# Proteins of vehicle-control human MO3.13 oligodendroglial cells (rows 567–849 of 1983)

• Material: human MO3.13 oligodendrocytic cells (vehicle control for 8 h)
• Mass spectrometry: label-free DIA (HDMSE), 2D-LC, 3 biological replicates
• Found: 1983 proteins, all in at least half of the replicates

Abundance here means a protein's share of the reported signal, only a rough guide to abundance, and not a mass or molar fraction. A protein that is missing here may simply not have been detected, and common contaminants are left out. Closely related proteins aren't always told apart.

GCSH (Glycine cleavage system H protein, mitochondrial) [P23434]: 0.035%; HSPA1L (Heat shock 70 kDa protein 1-like) [P34931]: 0.035%; EIF1AY/EIF1AX (Eukaryotic translation initiation factor 1A, Y-chromosomal) [O14602]: 0.035%; ACIN1 (Apoptotic chromatin condensation inducer in the nucleus) [Q9UKV3]: 0.034%; TARDBP (TAR DNA-binding protein 43) [Q13148]: 0.034%; DCTN2 (Dynactin subunit 2) [Q13561]: 0.034%; FBLL1 (RNA 2'-O-methyltransferase FBLL1) [A6NHQ2]: 0.034%; PCNT (Pericentrin) [O95613]: 0.034%; KHDRBS1 (KH domain-containing, RNA-binding, signal transduction-associated protein 1) [Q07666]: 0.034%; ATP5PD (ATP synthase peripheral stalk subunit d, mitochondrial) [O75947]: 0.034%; UQCRC2 (Cytochrome b-c1 complex subunit 2, mitochondrial) [P22695]: 0.034%; TUBA4B (Tubulin-like protein alpha-4B) [Q9H853]: 0.034%; PSMA4 (Proteasome subunit alpha type-4) [P25789]: 0.034%; WDR87 (WD repeat-containing protein 87) [Q6ZQQ6]: 0.034%; HSPA1A/HSPA1B (Heat shock 70 kDa protein 1A) [P0DMV8]: 0.034%; CKS1B (Cyclin-dependent kinases regulatory subunit 1) [P61024]: 0.034%; QPRT (Nicotinate-nucleotide pyrophosphorylase [carboxylating]) [Q15274]: 0.034%; PYGB (Glycogen phosphorylase, brain form) [P11216]: 0.034%; UCHL1 (Ubiquitin carboxyl-terminal hydrolase isozyme L1) [P09936]: 0.033%; CRTAP (Cartilage-associated protein) [O75718]: 0.033%; PABPC3 (Polyadenylate-binding protein 3) [Q9H361]: 0.033%; RTRAF (RNA transcription, translation and transport factor protein) [Q9Y224]: 0.033%; MCM6 (DNA replication licensing factor MCM6) [Q14566]: 0.033%; RTCB (RNA-splicing ligase RtcB homolog) [Q9Y3I0]: 0.033%; CMPK1 (UMP-CMP kinase) [P30085]: 0.033%.
UBE2N/UBE2NL (Ubiquitin-conjugating enzyme E2 N) [P61088]: 0.033%; U2AF2 (Splicing factor U2AF 65 kDa subunit) [P26368]: 0.032%; GLRX3 (Glutaredoxin-3) [O76003]: 0.032%; SSBP1 (Single-stranded DNA-binding protein, mitochondrial) [Q04837]: 0.032%; CAPZA2 (F-actin-capping protein subunit alpha-2) [P47755]: 0.032%; PRAM1 (PML-RARA-regulated adapter molecule 1) [Q96QH2]: 0.032%; ITPR2 (Inositol 1,4,5-trisphosphate-gated calcium channel ITPR2) [Q14571]: 0.032%; CRABP2/CRABP1 (Cellular retinoic acid-binding protein 2) [P29373]: 0.032%; NPEPPS (Puromycin-sensitive aminopeptidase) [P55786]: 0.032%; CORO1B (Coronin-1B) [Q9BR76]: 0.032%; PGLS (6-phosphogluconolactonase) [O95336]: 0.032%; ZYX (Zyxin) [Q15942]: 0.032%; TMOD3 (Tropomodulin-3) [Q9NYL9]: 0.032%; CAP2 (Adenylyl cyclase-associated protein 2) [P40123]: 0.032%; SHMT2 (Serine hydroxymethyltransferase, mitochondrial) [P34897]: 0.032%; EIF4G1 (Eukaryotic translation initiation factor 4 gamma 1) [Q04637]: 0.032%; ALDH18A1 (Delta-1-pyrroline-5-carboxylate synthase) [P54886]: 0.032%; BAG6 (Large proline-rich protein BAG6) [P46379]: 0.032%; THOC3 (THO complex subunit 3) [Q96J01]: 0.032%; PSMB2 (Proteasome subunit beta type-2) [P49721]: 0.032%; SUCLG1 (Succinate--CoA ligase [ADP/GDP-forming] subunit alpha, mitochondrial) [P53597]: 0.031%; RBM20 (RNA-binding protein 20) [Q5T481]: 0.031%; RANGAP1 (Ran GTPase-activating protein 1) [P46060]: 0.031%; MAGOH/MAGOHB (Protein mago nashi homolog) [P61326]: 0.031%; PDCD5 (Programmed cell death protein 5) [O14737]: 0.031%.
COPA (Coatomer subunit alpha) [P53621]: 0.031%; NUDT21 (Cleavage and polyadenylation specificity factor subunit 5) [O43809]: 0.031%; S100A10 (Protein S100-A10) [P60903]: 0.031%; PSMC1 (26S proteasome regulatory subunit 4) [P62191]: 0.031%; AGPAT5 (1-acyl-sn-glycerol-3-phosphate acyltransferase epsilon) [Q9NUQ2]: 0.031%; KLC1 (Kinesin light chain 1) [Q07866]: 0.03%; CKAP4 (Cytoskeleton-associated protein 4) [Q07065]: 0.03%; SRP9 (Signal recognition particle 9 kDa protein) [P49458]: 0.03%; WARS1 (Tryptophan--tRNA ligase, cytoplasmic) [P23381]: 0.03%; G6PD (Glucose-6-phosphate 1-dehydrogenase) [P11413]: 0.03%; PABPC1 (Polyadenylate-binding protein 1) [P11940]: 0.03%; PLOD1 (Procollagen-lysine,2-oxoglutarate 5-dioxygenase 1) [Q02809]: 0.03%; ALDH7A1 (Alpha-aminoadipic semialdehyde dehydrogenase) [P49419]: 0.03%; RBM39/RBM23 (RNA-binding protein 39) [Q14498]: 0.03%; RASIP1 (Ras-interacting protein 1) [Q5U651]: 0.03%; DNM1L (Dynamin-1-like protein) [O00429]: 0.03%; PMPCA (Mitochondrial-processing peptidase subunit alpha) [Q10713]: 0.03%; MCM3AP (Germinal-center associated nuclear protein) [O60318]: 0.03%; FXR1 (RNA-binding protein FXR1) [P51114]: 0.029%; IST1 (IST1 homolog) [P53990]: 0.029%; UGDH (UDP-glucose 6-dehydrogenase) [O60701]: 0.029%; CRIP1 (Cysteine-rich protein 1) [P50238]: 0.029%; RPL37A/RPL37AP8 (Large ribosomal subunit protein eL43) [P61513]: 0.029%; HSP90AB4P (Putative heat shock protein HSP 90-beta 4) [Q58FF6]: 0.029%; TUBB8 (Tubulin beta-8 chain) [Q3ZCM7]: 0.029%.
CYP51A1 (Lanosterol 14-alpha demethylase) [Q16850]: 0.029%; DDX19A/DDX19B (ATP-dependent RNA helicase DDX19A) [Q9NUU7]: 0.029%; TALDO1 (Transaldolase) [P37837]: 0.029%; RTN4 (Reticulon-4) [Q9NQC3]: 0.029%; PSMB5 (Proteasome subunit beta type-5) [P28074]: 0.029%; GPD2 (Glycerol-3-phosphate dehydrogenase, mitochondrial) [P43304]: 0.029%; TP53RK (EKC/KEOPS complex subunit TP53RK) [Q96S44]: 0.029%; NDUFV2 (NADH dehydrogenase [ubiquinone] flavoprotein 2, mitochondrial) [P19404]: 0.029%; ARPC3 (Actin-related protein 2/3 complex subunit 3) [O15145]: 0.029%; KCTD12 (BTB/POZ domain-containing protein KCTD12) [Q96CX2]: 0.029%; DDB1 (DNA damage-binding protein 1) [Q16531]: 0.028%; TENM4 (Teneurin-4) [Q6N022]: 0.028%; RANBP3 (Ran-binding protein 3) [Q9H6Z4]: 0.028%; DUT (Deoxyuridine 5'-triphosphate nucleotidohydrolase, mitochondrial) [P33316]: 0.028%; PDCD6 (Programmed cell death protein 6) [O75340]: 0.028%; PAFAH1B3 (Platelet-activating factor acetylhydrolase IB subunit alpha1) [Q15102]: 0.028%; EIF6 (Eukaryotic translation initiation factor 6) [P56537]: 0.028%; LMNB1 (Lamin-B1) [P20700]: 0.028%; STAT1 (Signal transducer and activator of transcription 1-alpha/beta) [P42224]: 0.028%; PRMT1 (Protein arginine N-methyltransferase 1) [Q99873]: 0.028%; CHD3 (Chromodomain-helicase-DNA-binding protein 3) [Q12873]: 0.028%; PFDN4 (Prefoldin subunit 4) [Q9NQP4]: 0.028%; PCM1 (Pericentriolar material 1 protein) [Q15154]: 0.028%; P4HA2 (Prolyl 4-hydroxylase subunit alpha-2) [O15460]: 0.028%; EIF3F (Eukaryotic translation initiation factor 3 subunit F) [O00303]: 0.027%.
RPL36 (Large ribosomal subunit protein eL36) [Q9Y3U8]: 0.027%; HSPA4L (Heat shock 70 kDa protein 4L) [O95757]: 0.027%; EIF3M (Eukaryotic translation initiation factor 3 subunit M) [Q7L2H7]: 0.027%; YARS1 (Tyrosine--tRNA ligase, cytoplasmic) [P54577]: 0.027%; MAP3K2 (Mitogen-activated protein kinase kinase kinase 2) [Q9Y2U5]: 0.027%; NCAPG (Condensin complex subunit 3) [Q9BPX3]: 0.027%; GSTO1 (Glutathione S-transferase omega-1) [P78417]: 0.027%; TBR1 (T-box brain protein 1) [Q16650]: 0.027%; TUBA1A/TUBA3C/TUBA3D/… (Tubulin alpha-1A chain) [Q71U36]: 0.027%; NUP214 (Nuclear pore complex protein Nup214) [P35658]: 0.026%; SAR1A (Small COPII coat GTPase SAR1A) [Q9NR31]: 0.026%; TPM2 (Tropomyosin beta chain) [P07951]: 0.026%; SKP1 (S-phase kinase-associated protein 1) [P63208]: 0.026%; EIF4G2 (Eukaryotic translation initiation factor 4 gamma 2) [P78344]: 0.026%; TARS1 (Threonine--tRNA ligase 1, cytoplasmic) [P26639]: 0.026%; PLRG1 (Pleiotropic regulator 1) [O43660]: 0.026%; RPN1 (Dolichyl-diphosphooligosaccharide--protein glycosyltransferase subunit 1) [P04843]: 0.026%; UBAP2L (Ubiquitin-associated protein 2-like) [Q14157]: 0.026%; GPS1 (COP9 signalosome complex subunit 1) [Q13098]: 0.026%; DRAP1 (Dr1-associated corepressor) [Q14919]: 0.026%; PSMB1 (Proteasome subunit beta type-1) [P20618]: 0.026%; KARS1 (Lysine--tRNA ligase) [Q15046]: 0.026%; RPRD1B (Regulation of nuclear pre-mRNA domain-containing protein 1B) [Q9NQG5]: 0.026%; TUBB8B (Tubulin beta 8B) [A6NNZ2]: 0.026%; PRKDC (DNA-dependent protein kinase catalytic subunit) [P78527]: 0.026%.
ANXA11 (Annexin A11) [P50995]: 0.026%; ELOC (Elongin-C) [Q15369]: 0.026%; RPL35 (Large ribosomal subunit protein uL29) [P42766]: 0.026%; TPM1 (Tropomyosin alpha-1 chain) [P09493]: 0.026%; DYNLL2 (Dynein light chain 2, cytoplasmic) [Q96FJ2]: 0.026%; JPT1 (Jupiter microtubule associated homolog 1) [Q9UK76]: 0.026%; TMC4 (Voltage-gated chloride channel TMC4) [Q7Z404]: 0.026%; UBTFL6 (Putative upstream-binding factor 1-like protein 6) [P0CB48]: 0.026%; NSUN2 (RNA cytosine C(5)-methyltransferase NSUN2) [Q08J23]: 0.026%; PDCD10 (Programmed cell death protein 10) [Q9BUL8]: 0.026%; TFRC (Transferrin receptor protein 1) [P02786]: 0.026%; BRCA2 (Breast cancer type 2 susceptibility protein) [P51587]: 0.026%; RPL28 (Large ribosomal subunit protein eL28) [P46779]: 0.025%; QARS1 (Glutamine--tRNA ligase) [P47897]: 0.025%; SUPT6H (Transcription elongation factor SPT6) [Q7KZ85]: 0.025%; DNM2 (Dynamin-2) [P50570]: 0.025%; RPS20 (Small ribosomal subunit protein uS10) [P60866]: 0.025%; RPS8 (Small ribosomal subunit protein eS8) [P62241]: 0.025%; RPLP0P6 (Putative ribosomal protein uL10-like) [Q8NHW5]: 0.025%; TPD52L2 (Tumor protein D54) [O43399]: 0.025%; ARCN1 (Coatomer subunit delta) [P48444]: 0.025%; UQCRC1 (Cytochrome b-c1 complex subunit 1, mitochondrial) [P31930]: 0.025%; CFL2 (Cofilin-2) [Q9Y281]: 0.025%; CAPRIN1 (Caprin-1) [Q14444]: 0.025%; SPTBN4 (Spectrin beta chain, non-erythrocytic 4) [Q9H254]: 0.025%.
PAPOLB (Poly(A) polymerase beta) [Q9NRJ5]: 0.025%; DNAJC10 (DnaJ homolog subfamily C member 10) [Q8IXB1]: 0.025%; PGP (Glycerol-3-phosphate phosphatase) [A6NDG6]: 0.025%; CHMP5 (Charged multivesicular body protein 5) [Q9NZZ3]: 0.024%; ZNF615 (Zinc finger protein 615) [Q8N8J6]: 0.024%; EIF4G3 (Eukaryotic translation initiation factor 4 gamma 3) [O43432]: 0.024%; NQO1 (NAD(P)H dehydrogenase [quinone] 1) [P15559]: 0.024%; NSFL1C (NSFL1 cofactor p47) [Q9UNZ2]: 0.024%; COX6B1 (Cytochrome c oxidase subunit 6B1) [P14854]: 0.024%; MCMBP (Mini-chromosome maintenance complex-binding protein) [Q9BTE3]: 0.024%; HSP90AA5P (Putative heat shock protein HSP 90-alpha A5) [Q58FG0]: 0.024%; PLIN3 (Perilipin-3) [O60664]: 0.024%; ALDOC (Fructose-bisphosphate aldolase C) [P09972]: 0.024%; DMD/MYO16 (Dystrophin) [P11532]: 0.024%; RPN2 (Dolichyl-diphosphooligosaccharide--protein glycosyltransferase subunit 2) [P04844]: 0.024%; GNB2/GNB4/GNB3 (Guanine nucleotide-binding protein G(I)/G(S)/G(T) subunit beta-2) [P62879]: 0.024%; CYRIB (CYFIP-related Rac1 interactor B) [Q9NUQ9]: 0.024%; NUP35 (Nucleoporin NUP35) [Q8NFH5]: 0.024%; CPNE1 (Copine-1) [Q99829]: 0.024%; BIN1 (Myc box-dependent-interacting protein 1) [O00499]: 0.024%; TLN1 (Talin-1) [Q9Y490]: 0.023%; ACO2 (Aconitate hydratase, mitochondrial) [Q99798]: 0.023%; RPL18A (Large ribosomal subunit protein eL20) [Q02543]: 0.023%; MCM2 (DNA replication licensing factor MCM2) [P49736]: 0.023%; ARHGAP28 (Rho GTPase-activating protein 28) [Q9P2N2]: 0.023%.
ATP5F1E/ATP5F1EP2 (ATP synthase F(1) complex subunit epsilon, mitochondrial) [P56381]: 0.023%; CAPNS1 (Calpain small subunit 1) [P04632]: 0.023%; HADHA (Trifunctional enzyme subunit alpha, mitochondrial) [P40939]: 0.023%; ACTR2 (Actin-related protein 2) [P61160]: 0.023%; PPIF (Peptidyl-prolyl cis-trans isomerase F, mitochondrial) [P30405]: 0.023%; PSMB3 (Proteasome subunit beta type-3) [P49720]: 0.023%; ATP5PB (ATP synthase peripheral stalk subunit b, mitochondrial) [P24539]: 0.023%; RHOA/RHOC/RHOB (Transforming protein RhoA) [P61586]: 0.023%; LRRC59 (Leucine-rich repeat-containing protein 59) [Q96AG4]: 0.023%; SMARCC1/SMARCC2 (SWI/SNF complex subunit SMARCC1) [Q92922]: 0.023%; LUC7L3 (Luc7-like protein 3) [O95232]: 0.023%; HADH (Hydroxyacyl-coenzyme A dehydrogenase, mitochondrial) [Q16836]: 0.023%; USO1 (General vesicular transport factor p115) [O60763]: 0.023%; CTTN (Src substrate cortactin) [Q14247]: 0.023%; RCC2 (Protein RCC2) [Q9P258]: 0.023%; FAM136A (Protein FAM136A) [Q96C01]: 0.023%; DDX18 (ATP-dependent RNA helicase DDX18) [Q9NVP1]: 0.023%; APRT (Adenine phosphoribosyltransferase) [P07741]: 0.023%; BCHE (Cholinesterase) [P06276]: 0.023%; AIFM1 (Apoptosis-inducing factor 1, mitochondrial) [O95831]: 0.023%; CRKL (Crk-like protein) [P46109]: 0.023%; CTSD (Cathepsin D) [P07339]: 0.023%; SRSF5/ROS1 (Serine/arginine-rich splicing factor 5) [Q13243]: 0.023%; NBPF6/NBPF5P/NBPF4 (NBPF family member NBPF6) [Q5VWK0]: 0.023%; S100A6 (Protein S100-A6) [P06703]: 0.023%.
PDCD6IP (Programmed cell death 6-interacting protein) [Q8WUM4]: 0.023%; HADHB (Trifunctional enzyme subunit beta, mitochondrial) [P55084]: 0.022%; ANXA2P2 (Putative annexin A2-like protein) [A6NMY6]: 0.022%; NNT (NAD(P) transhydrogenase, mitochondrial) [Q13423]: 0.022%; LIG1 (DNA ligase 1) [P18858]: 0.022%; UPF1 (Regulator of nonsense transcripts 1) [Q92900]: 0.022%; CDH23 (Cadherin-23) [Q9H251]: 0.022%; CLNS1A (Methylosome subunit pICln) [P54105]: 0.022%; GRSF1 (G-rich sequence factor 1) [Q12849]: 0.022%; SH3GLB1 (Endophilin-B1) [Q9Y371]: 0.022%; SRRM2 (Serine/arginine repetitive matrix protein 2) [Q9UQ35]: 0.022%; VPS13C (Intermembrane lipid transfer protein VPS13C) [Q709C8]: 0.022%; LSM8 (U6 snRNA-associated Sm-like protein LSm8) [O95777]: 0.022%; RYR3 (Ryanodine receptor 3) [Q15413]: 0.022%; COLGALT1/COLGALT2 (Procollagen galactosyltransferase 1) [Q8NBJ5]: 0.022%; PSPC1 (Paraspeckle component 1) [Q8WXF1]: 0.022%; PEPD (Xaa-Pro dipeptidase) [P12955]: 0.022%; CACYBP (Calcyclin-binding protein) [Q9HB71]: 0.022%; AIMP2 (Aminoacyl tRNA synthase complex-interacting multifunctional protein 2) [Q13155]: 0.022%; DDOST (Dolichyl-diphosphooligosaccharide--protein glycosyltransferase 48 kDa subunit) [P39656]: 0.022%; EDC4 (Enhancer of mRNA-decapping protein 4) [Q6P2E9]: 0.022%; IPO4 (Importin-4) [Q8TEX9]: 0.022%; AIMP1 (Aminoacyl tRNA synthase complex-interacting multifunctional protein 1) [Q12904]: 0.022%; EIF3L (Eukaryotic translation initiation factor 3 subunit L) [Q9Y262]: 0.022%; MAGED2/MAGED1 (Melanoma-associated antigen D2) [Q9UNF1]: 0.022%.
BDH2 (Dehydrogenase/reductase SDR family member 6) [Q9BUT1]: 0.022%; AARSD1 (Alanyl-tRNA editing protein Aarsd1) [Q9BTE6]: 0.022%; EXO1 (Exonuclease 1) [Q9UQ84]: 0.022%; ADSS2 (Adenylosuccinate synthetase isozyme 2) [P30520]: 0.022%; ACSL4 (Long-chain-fatty-acid--CoA ligase 4) [O60488]: 0.022%; HSD17B10 (3-hydroxyacyl-CoA dehydrogenase type-2) [Q99714]: 0.022%; CUX2 (Homeobox protein cut-like 2) [O14529]: 0.022%; POFUT1 (GDP-fucose protein O-fucosyltransferase 1) [Q9H488]: 0.021%; SMAP (Small acidic protein) [O00193]: 0.021%; DYNC1LI1 (Cytoplasmic dynein 1 light intermediate chain 1) [Q9Y6G9]: 0.021%; M6PR (Cation-dependent mannose-6-phosphate receptor) [P20645]: 0.021%; FLNB (Filamin-B) [O75369]: 0.021%; PLPBP (Pyridoxal phosphate homeostasis protein) [O94903]: 0.021%; MGAT4B (Alpha-1,3-mannosyl-glycoprotein 4-beta-N-acetylglucosaminyltransferase B) [Q9UQ53]: 0.021%; EWSR1 (RNA-binding protein EWS) [Q01844]: 0.021%; PNN (Pinin) [Q9H307]: 0.021%; PTBP3 (Polypyrimidine tract-binding protein 3) [O95758]: 0.021%; RPL14 (Large ribosomal subunit protein eL14) [P50914]: 0.021%; SRM (Spermidine synthase) [P19623]: 0.021%; ARPC2 (Actin-related protein 2/3 complex subunit 2) [O15144]: 0.021%; SF3A3 (Splicing factor 3A subunit 3) [Q12874]: 0.021%; SEMA4G (Semaphorin-4G) [Q9NTN9]: 0.021%; CIAPIN1 (Anamorsin) [Q6FI81]: 0.021%; DCTN1 (Dynactin subunit 1) [Q14203]: 0.021%; HERC2 (E3 ubiquitin-protein ligase HERC2) [O95714]: 0.021%.
INF2 (Inverted formin-2) [Q27J81]: 0.021%; INA (Alpha-internexin) [Q16352]: 0.021%; TSN (Translin) [Q15631]: 0.021%; SEPTIN11 (Septin-11) [Q9NVA2]: 0.021%; RBM25 (RNA-binding protein 25) [P49756]: 0.021%; ADSL (Adenylosuccinate lyase) [P30566]: 0.021%; NOP16 (Nucleolar protein 16) [Q9Y3C1]: 0.021%; STRN3 (Striatin-3) [Q13033]: 0.02%; ATP5MF (ATP synthase F(0) complex subunit f, mitochondrial) [P56134]: 0.02%; RPS9 (Small ribosomal subunit protein uS4) [P46781]: 0.02%; PRKRA (Interferon-inducible double-stranded RNA-dependent protein kinase activator A) [O75569]: 0.02%; SSB (Lupus La protein) [P05455]: 0.02%; MEST (Mesoderm-specific transcript homolog protein) [Q5EB52]: 0.02%; DFFA (DNA fragmentation factor subunit alpha) [O00273]: 0.02%; GARS1 (Glycine--tRNA ligase) [P41250]: 0.02%; KIF5B (Kinesin-1 heavy chain) [P33176]: 0.02%; BLTP1 (Bridge-like lipid transfer protein family member 1) [Q2LD37]: 0.02%; LACTB2 (Endoribonuclease LACTB2) [Q53H82]: 0.02%; EIF3K (Eukaryotic translation initiation factor 3 subunit K) [Q9UBQ5]: 0.02%; BANF1 (Barrier-to-autointegration factor) [O75531]: 0.02%; MTPN (Myotrophin) [P58546]: 0.02%; RPL10L (Ribosomal protein uL16-like) [Q96L21]: 0.02%; CTNND1 (Catenin delta-1) [O60716]: 0.02%; RUVBL2 (RuvB-like 2) [Q9Y230]: 0.02%; LDHC (L-lactate dehydrogenase C chain) [P07864]: 0.02%.
PTBP2 (Polypyrimidine tract-binding protein 2) [Q9UKA9]: 0.02%; CBS (Cystathionine beta-synthase) [P35520]: 0.02%; UFM1 (Ubiquitin-fold modifier 1) [P61960]: 0.02%; TMPO (Lamina-associated polypeptide 2, isoform alpha) [P42166]: 0.02%; HSPA6/HSPA7 (Heat shock 70 kDa protein 6) [P17066]: 0.02%; PPME1 (Protein phosphatase methylesterase 1) [Q9Y570]: 0.02%; LAMC1 (Laminin subunit gamma-1) [P11047]: 0.02%; CXorf49 (Uncharacterized protein CXorf49) [A8MYA2]: 0.019%.